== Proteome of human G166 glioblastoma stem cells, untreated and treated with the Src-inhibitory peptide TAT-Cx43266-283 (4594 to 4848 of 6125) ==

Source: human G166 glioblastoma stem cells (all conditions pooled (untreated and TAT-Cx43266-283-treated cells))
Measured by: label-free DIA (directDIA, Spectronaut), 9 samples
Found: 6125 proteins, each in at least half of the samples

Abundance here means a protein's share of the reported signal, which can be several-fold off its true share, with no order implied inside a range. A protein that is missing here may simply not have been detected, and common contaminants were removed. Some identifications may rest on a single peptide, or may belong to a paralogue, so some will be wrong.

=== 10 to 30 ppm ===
ABHD6 (Monoacylglycerol lipase ABHD6) [Q9BV23]; ACAD8 (Isobutyryl-CoA dehydrogenase, mitochondrial) [Q9UKU7]; ADGRG1 (Adhesion G-protein coupled receptor G1) [Q9Y653]; AGPAT3 (1-acyl-sn-glycerol-3-phosphate acyltransferase gamma) [Q9NRZ7]; AGTPBP1 (Cytosolic carboxypeptidase 1) [Q9UPW5]; AKAP17A (A-kinase anchor protein 17A) [Q02040]; ALG9 (Alpha-1,2-mannosyltransferase ALG9) [Q9H6U8]; ALKBH6 (Probable RNA/DNA demethylase ALKBH6) [Q3KRA9]; ANAPC10 (Anaphase-promoting complex subunit 10) [Q9UM13]; ANKS1A (Ankyrin repeat and SAM domain-containing protein 1A) [Q92625]; ASB6 (Ankyrin repeat and SOCS box protein 6) [Q9NWX5]; ATG101 (Autophagy-related protein 101) [Q9BSB4]; ATP2B4 (Plasma membrane calcium-transporting ATPase 4) [P23634]; ATRN (Attractin) [O75882]; ATXN2 (Ataxin-2) [Q99700]; B4GALT1 (Beta-1,4-galactosyltransferase 1) [P15291]; BAIAP2 (BAR/IMD domain-containing adapter protein 2) [Q9UQB8]; BORCS6 (BLOC-1-related complex subunit 6) [Q96GS4]; BRD1 (Bromodomain-containing protein 1) [O95696]; BRMS1L (Breast cancer metastasis-suppressor 1-like protein) [Q5PSV4].
BTN2A1 (Butyrophilin subfamily 2 member A1) [Q7KYR7]; C2orf49 (Ashwin) [Q9BVC5]; C5orf22 (UPF0489 protein C5orf22) [Q49AR2]; C6orf120 (UPF0669 protein C6orf120) [Q7Z4R8]; C7orf25 (UPF0415 protein C7orf25) [Q9BPX7]; CA13 (Carbonic anhydrase 13) [Q8N1Q1]; CAB39 (Calcium-binding protein 39) [Q9Y376]; CAMK4 (Calcium/calmodulin-dependent protein kinase type IV) [Q16566]; CAMLG (Guided entry of tail-anchored proteins factor CAMLG) [P49069]; CAPN7 (Calpain-7) [Q9Y6W3]; CAPRIN2 (Caprin-2) [Q6IMN6]; CASP4 (Caspase-4) [P49662]; CCDC97 (Coiled-coil domain-containing protein 97) [Q96F63]; CCNYL1 (Cyclin-Y-like protein 1) [Q8N7R7]; CDC42EP1 (Cdc42 effector protein 1) [Q00587]; CDC6 (Cell division control protein 6 homolog) [Q99741]; CENPF (Centromere protein F) [P49454]; CENPI (Centromere protein I) [Q92674]; CHCHD5 (Coiled-coil-helix-coiled-coil-helix domain-containing protein 5) [Q9BSY4]; CHD1L (Chromodomain-helicase-DNA-binding protein 1-like) [Q86WJ1].
CKAP5 (Cytoskeleton-associated protein 5) [Q14008]; CNOT6L (CCR4-NOT transcription complex subunit 6-like) [Q96LI5]; COQ8B (Atypical kinase COQ8B, mitochondrial) [Q96D53]; COX16 (Cytochrome c oxidase assembly protein COX16 homolog, mitochondrial) [Q9P0S2]; CPEB4/CPEB2 (Cytoplasmic polyadenylation element-binding protein 4) [Q17RY0]; CPS1 (Carbamoyl-phosphate synthase [ammonia], mitochondrial) [P31327]; CTNNAL1 (Alpha-catulin) [Q9UBT7]; CUEDC2 (CUE domain-containing protein 2) [Q9H467]; CXCR4 (C-X-C chemokine receptor type 4) [P61073]; DCAF11 (DDB1- and CUL4-associated factor 11) [Q8TEB1]; DDHD1 (Phospholipase DDHD1) [Q8NEL9]; DHX58 (ATP-dependent RNA helicase DHX58) [Q96C10]; DNMT3A (DNA (cytosine-5)-methyltransferase 3A) [Q9Y6K1]; DOK1 (Docking protein 1) [Q99704]; DOLK (Dolichol kinase) [Q9UPQ8]; DOLPP1 (Dolichyldiphosphatase 1) [Q86YN1]; EEF2K (Eukaryotic elongation factor 2 kinase) [O00418]; EEFSEC (Selenocysteine-specific elongation factor) [P57772]; EGR2 (E3 SUMO-protein ligase EGR2) [P11161]; ELF2 (ETS-related transcription factor Elf-2) [Q15723].
ELOF1 (Transcription elongation factor 1 homolog) [P60002]; EPN2 (Epsin-2) [O95208]; ERC1 (ELKS/Rab6-interacting/CAST family member 1) [Q8IUD2]; ERCC4 (DNA repair endonuclease XPF) [Q92889]; ETNK1 (Ethanolamine kinase 1) [Q9HBU6]; FADS3 (Fatty acid desaturase 3) [Q9Y5Q0]; FAH (Fumarylacetoacetase) [P16930]; FAM111B (Serine protease FAM111B) [Q6SJ93]; FAM177A1 (Protein FAM177A1) [Q8N128]; FCSK (L-fucose kinase) [Q8N0W3]; FDX2 (Ferredoxin-2, mitochondrial) [Q6P4F2]; FITM2 (Acyl-coenzyme A diphosphatase FITM2) [Q8N6M3]; FNBP1L (Formin-binding protein 1-like) [Q5T0N5]; FNTB (Protein farnesyltransferase subunit beta) [P49356]; FPGT (Fucose-1-phosphate guanylyltransferase) [O14772]; FSTL1 (Follistatin-related protein 1) [Q12841]; FXN (Frataxin, mitochondrial) [Q16595]; GABARAPL1 (Gamma-aminobutyric acid receptor-associated protein-like 1) [Q9H0R8]; GAK (Cyclin-G-associated kinase) [O14976]; GCHFR (GTP cyclohydrolase 1 feedback regulatory protein) [P30047].
GEMIN8 (Gem-associated protein 8) [Q9NWZ8]; GIGYF2 (GRB10-interacting GYF protein 2) [Q6Y7W6]; GLE1 (mRNA export factor GLE1) [Q53GS7]; GNPNAT1 (Glucosamine 6-phosphate N-acetyltransferase) [Q96EK6]; GOLGA3 (Golgin subfamily A member 3) [Q08378]; GPSM1 (G-protein-signaling modulator 1) [Q86YR5]; GTF2H4 (General transcription factor IIH subunit 4) [Q92759]; HDAC2 (Histone deacetylase 2) [Q92769]; HMGN5 (High mobility group nucleosome-binding domain-containing protein 5) [P82970]; HMMR (Hyaluronan mediated motility receptor) [O75330]; HMOX2 (Heme oxygenase 2) [P30519]; INTS14 (Integrator complex subunit 14) [Q96SY0]; INTS2 (Integrator complex subunit 2) [Q9H0H0]; IPO5 (Importin-5) [O00410]; ITM2B (Integral membrane protein 2B) [Q9Y287]; ITPRID2 (Protein ITPRID2) [P28290]; KCTD1 (BTB/POZ domain-containing protein KCTD1) [Q719H9]; KCTD12 (BTB/POZ domain-containing protein KCTD12) [Q96CX2]; KCTD7 (BTB/POZ domain-containing protein KCTD7) [Q96MP8]; KDM1B (Lysine-specific histone demethylase 2) [Q8NB78].
KLC1 (Kinesin light chain 1) [Q07866]; KLF16 (Krueppel-like factor 16) [Q9BXK1]; KLHDC2 (Kelch domain-containing protein 2) [Q9Y2U9]; LACTB2 (Endoribonuclease LACTB2) [Q53H82]; LMCD1 (LIM and cysteine-rich domains protein 1) [Q9NZU5]; LONP2 (Lon protease homolog 2, peroxisomal) [Q86WA8]; LRCH2 (Leucine-rich repeat and calponin homology domain-containing protein 2) [Q5VUJ6]; MAEA (E3 ubiquitin-protein transferase MAEA) [Q7L5Y9]; MAP3K6 (Mitogen-activated protein kinase kinase kinase 6) [O95382]; MAP3K7 (Mitogen-activated protein kinase kinase kinase 7) [O43318]; MAP4K3 (Mitogen-activated protein kinase kinase kinase kinase 3) [Q8IVH8]; MAP4K5 (Mitogen-activated protein kinase kinase kinase kinase 5) [Q9Y4K4]; MAZ (Myc-associated zinc finger protein) [P56270]; MED21 (Mediator of RNA polymerase II transcription subunit 21) [Q13503]; MED29 (Mediator of RNA polymerase II transcription subunit 29) [Q9NX70]; METTL16 (RNA N(6)-adenosine-methyltransferase METTL16) [Q86W50]; MIOS (GATOR2 complex protein MIOS) [Q9NXC5]; MKI67 (Proliferation marker protein Ki-67) [P46013]; MLH1 (DNA mismatch repair protein Mlh1) [P40692]; MLLT10 (Protein AF-10) [P55197].
MMADHC (Cobalamin trafficking protein CblD) [Q9H3L0]; MNT (Max-binding protein MNT) [Q99583]; MRE11 (Double-strand break repair protein MRE11) [P49959]; MRPL57 (Large ribosomal subunit protein mL63) [Q9BQC6]; MTARC2 (Mitochondrial amidoxime reducing component 2) [Q969Z3]; MTFMT (Methionyl-tRNA formyltransferase, mitochondrial) [Q96DP5]; MTMR14 (Phosphatidylinositol-3,5-bisphosphate 3-phosphatase MTMR14) [Q8NCE2]; MYCBP2 (E3 ubiquitin-protein ligase MYCBP2) [O75592]; NAB2 (NGFI-A-binding protein 2) [Q15742]; NCAM1 (Neural cell adhesion molecule 1) [P13591]; NCAPH2 (Condensin-2 complex subunit H2) [Q6IBW4]; NCDN (Neurochondrin) [Q9UBB6]; NFYC (Nuclear transcription factor Y subunit gamma) [Q13952]; NLRP5 (NACHT, LRR and PYD domains-containing protein 5) [P59047]; NME2P1 (Putative nucleoside diphosphate kinase) [O60361]; NMT2 (Glycylpeptide N-tetradecanoyltransferase 2) [O60551]; NSMCE2 (E3 SUMO-protein ligase NSE2) [Q96MF7]; NUDCD1 (NudC domain-containing protein 1) [Q96RS6]; NUP188 (Nucleoporin NUP188) [Q5SRE5]; NVL (Nuclear valosin-containing protein-like) [O15381].
OPTN (Optineurin) [Q96CV9]; OSBPL5 (Oxysterol-binding protein-related protein 5) [Q9H0X9]; OSGEPL1 (tRNA N6-adenosine threonylcarbamoyltransferase, mitochondrial) [Q9H4B0]; OTUD5 (OTU domain-containing protein 5) [Q96G74]; PARP2 (Poly [ADP-ribose] polymerase 2) [Q9UGN5]; PAXIP1 (PAX-interacting protein 1) [Q6ZW49]; PCDH15 (Protocadherin-15) [Q96QU1]; PDPR (Pyruvate dehydrogenase phosphatase regulatory subunit, mitochondrial) [Q8NCN5]; PDSS2 (All trans-polyprenyl-diphosphate synthase PDSS2) [Q86YH6]; PEX16 (Peroxisomal membrane protein PEX16) [Q9Y5Y5]; PHKA1 (Phosphorylase b kinase regulatory subunit alpha, skeletal muscle isoform) [P46020]; PIAS1 (E3 SUMO-protein ligase PIAS1) [O75925]; PIK3CA (Phosphatidylinositol 4,5-bisphosphate 3-kinase catalytic subunit alpha isoform) [P42336]; PIK3CD (Phosphatidylinositol 4,5-bisphosphate 3-kinase catalytic subunit delta isoform) [O00329]; POLB (DNA polymerase beta) [P06746]; POLR3D (DNA-directed RNA polymerase III subunit RPC4) [P05423]; POLR3F (DNA-directed RNA polymerase III subunit RPC6) [Q9H1D9]; POMK (Protein O-mannose kinase) [Q9H5K3]; PPIL2 (RING-type E3 ubiquitin-protein ligase PPIL2) [Q13356]; PPP6R3 (Serine/threonine-protein phosphatase 6 regulatory subunit 3) [Q5H9R7].
PPTC7 (Protein phosphatase PTC7 homolog) [Q8NI37]; PRKAG2 (5'-AMP-activated protein kinase subunit gamma-2) [Q9UGJ0]; PRKD2 (Serine/threonine-protein kinase D2) [Q9BZL6]; PRMT7 (Protein arginine N-methyltransferase 7) [Q9NVM4]; PSMG4 (Proteasome assembly chaperone 4) [Q5JS54]; PSPC1 (Paraspeckle component 1) [Q8WXF1]; PTAR1 (Protein prenyltransferase alpha subunit repeat-containing protein 1) [Q7Z6K3]; PTDSS1 (Phosphatidylserine synthase 1) [P48651]; QPCTL (Glutaminyl-peptide cyclotransferase-like protein) [Q9NXS2]; RAB23 (Ras-related protein Rab-23) [Q9ULC3]; RAB39A/RAB39B (Ras-related protein Rab-39A) [Q14964]; RAI14 (Ankycorbin) [Q9P0K7]; RANBP6 (Ran-binding protein 6) [O60518]; RASA2 (Ras GTPase-activating protein 2) [Q15283]; RAVER2 (Ribonucleoprotein PTB-binding 2) [Q9HCJ3]; RBM33 (RNA-binding protein 33) [Q96EV2]; REEP4 (Receptor expression-enhancing protein 4) [Q9H6H4]; RING1 (E3 ubiquitin-protein ligase RING1) [Q06587]; RIOK3 (Serine/threonine-protein kinase RIO3) [O14730]; RMND5A (E3 ubiquitin-protein transferase RMND5A) [Q9H871].
RNASET2 (Ribonuclease T2) [O00584]; RNF121 (E3 ubiquitin ligase RNF121) [Q9H920]; RNGTT (mRNA-capping enzyme) [O60942]; RPF1 (Ribosome production factor 1) [Q9H9Y2]; RPRD1A (Regulation of nuclear pre-mRNA domain-containing protein 1A) [Q96P16]; RRP7A (Ribosomal RNA-processing protein 7 homolog A) [Q9Y3A4]; RUNX2 (Runt-related transcription factor 2) [Q13950]; S100A2 (Protein S100-A2) [P29034]; SBNO1 (Protein strawberry notch homolog 1) [A3KN83]; SCAF1 (Splicing factor, arginine/serine-rich 19) [Q9H7N4]; SCAF11 (Protein SCAF11) [Q99590]; SCO2 (Protein SCO2 homolog, mitochondrial) [O43819]; SERINC3 (Serine incorporator 3) [Q13530]; SHFL (Shiftless antiviral inhibitor of ribosomal frameshifting protein) [Q9NUL5]; SLC15A4 (Solute carrier family 15 member 4) [Q8N697]; SLC25A18 (Mitochondrial glutamate carrier 2) [Q9H1K4]; SLC30A5 (Proton-coupled zinc antiporter SLC30A5) [Q8TAD4]; SLC44A1 (Choline transporter-like protein 1) [Q8WWI5]; SLC4A2 (Anion exchange protein 2) [P04920]; SLC6A8 (Sodium- and chloride-dependent creatine transporter 1) [P48029].
SMARCC2 (SWI/SNF complex subunit SMARCC2) [Q8TAQ2]; SNX15 (Sorting nexin-15) [Q9NRS6]; SNX19 (Sorting nexin-19) [Q92543]; SNX21 (Sorting nexin-21) [Q969T3]; SPATA20 (Spermatogenesis-associated protein 20) [Q8TB22]; SPRY2 (Protein sprouty homolog 2) [O43597]; SPTAN1 (Spectrin alpha chain, non-erythrocytic 1) [Q13813]; SRSF4 (Serine/arginine-rich splicing factor 4) [Q08170]; STK33 (Serine/threonine-protein kinase 33) [Q9BYT3]; STOM (Stomatin) [P27105]; SUMO3 (Small ubiquitin-related modifier 3) [P55854]; SYNE3 (Nesprin-3) [Q6ZMZ3]; SYNJ1 (Synaptojanin-1) [O43426]; TAF5L (TAF5-like RNA polymerase II p300/CBP-associated factor-associated factor 65 kDa subunit 5L) [O75529]; TASOR2 (Protein TASOR 2) [Q5VWN6]; TFIP11 (Tuftelin-interacting protein 11) [Q9UBB9]; TGFB1I1 (Transforming growth factor beta-1-induced transcript 1 protein) [O43294]; TIFA (TRAF-interacting protein with FHA domain-containing protein A) [Q96CG3]; TIMM17A (Mitochondrial import inner membrane translocase subunit Tim17-A) [Q99595]; TMEM223 (Transmembrane protein 223) [A0PJW6].
TMEM41A (Transmembrane protein 41A) [Q96HV5]; TOE1 (Target of EGR1 protein 1) [Q96GM8]; TOMM40L (Mitochondrial import receptor subunit TOM40B) [Q969M1]; TOP3A (DNA topoisomerase 3-alpha) [Q13472]; TRAF2 (TNF receptor-associated factor 2) [Q12933]; TRAPPC10 (Trafficking protein particle complex subunit 10) [P48553]; TRIM2 (Tripartite motif-containing protein 2) [Q9C040]; TRIM44 (Tripartite motif-containing protein 44) [Q96DX7]; TRIM5 (Tripartite motif-containing protein 5) [Q9C035]; TTK (Dual specificity protein kinase TTK) [P33981]; TTL (Tubulin--tyrosine ligase) [Q8NG68]; TXNIP (Thioredoxin-interacting protein) [Q9H3M7]; TYW3 (tRNA wybutosine-synthesizing protein 3 homolog) [Q6IPR3]; UBXN2A (UBX domain-containing protein 2A) [P68543]; UGT8 (2-hydroxyacylsphingosine 1-beta-galactosyltransferase) [Q16880]; UQCC5 (Ubiquinol-cytochrome c reductase complex assembly factor 5) [Q8WVI0]; URB1 (Nucleolar pre-ribosomal-associated protein 1) [O60287]; URGCP (Up-regulator of cell proliferation) [Q8TCY9]; USP1 (Ubiquitin carboxyl-terminal hydrolase 1) [O94782]; VEZF1 (Vascular endothelial zinc finger 1) [Q14119].
VPS13C (Intermembrane lipid transfer protein VPS13C) [Q709C8]; VPS29 (Vacuolar protein sorting-associated protein 29) [Q9UBQ0]; VPS33B (Vacuolar protein sorting-associated protein 33B) [Q9H267]; VRK2 (Serine/threonine-protein kinase VRK2) [Q86Y07]; WDFY1 (WD repeat and FYVE domain-containing protein 1) [Q8IWB7]; WDR44 (WD repeat-containing protein 44) [Q5JSH3]; WIZ (Protein Wiz) [O95785]; WRAP53 (Telomerase Cajal body protein 1) [Q9BUR4]; YEATS4 (YEATS domain-containing protein 4) [O95619]; YY1 (Transcriptional repressor protein YY1) [P25490]; ZC3H8 (Zinc finger CCCH domain-containing protein 8) [Q8N5P1]; ZDHHC13 (Palmitoyltransferase ZDHHC13) [Q8IUH4]; ZMAT2 (Zinc finger matrin-type protein 2) [Q96NC0]; ZNF148 (Zinc finger protein 148) [Q9UQR1]; ZRANB3 (DNA annealing helicase and endonuclease ZRANB3) [Q5FWF4].